phnO – Aminoalkylphosphonate N-acetyltransferase, Escherichia coli

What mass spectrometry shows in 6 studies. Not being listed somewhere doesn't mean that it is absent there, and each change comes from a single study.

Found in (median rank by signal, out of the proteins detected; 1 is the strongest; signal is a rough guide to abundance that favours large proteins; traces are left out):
cultured cells | rank 1500 of 2500 (4 studies, 1400 to 1700)
biofilm | rank 1600 of 2400 (1 study)

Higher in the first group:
lon E240K suppressor vs rnpA49 parent, both at 40 C [Escherichia coli K-12 MG1655 cultures]: 2x (n=2)
5x rnpA49 amplification vs rnpA49 parent, both at 40 C [Escherichia coli K-12 MG1655 cultures]: 2x (n=2)